== Felis catus BIN1 – Bridging integrator 1 [A0ABI7YY02] ==

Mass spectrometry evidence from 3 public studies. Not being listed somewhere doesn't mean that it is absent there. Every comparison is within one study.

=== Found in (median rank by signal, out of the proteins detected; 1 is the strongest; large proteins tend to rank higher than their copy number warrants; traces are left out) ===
- brain: rank 90 of 1300 (1 study)
- skeletal muscle: rank 130 of 2100 (1 study)
- renal cortex: rank 710 of 2600 (1 study)
- renal medulla: rank 1200 of 2400 (1 study)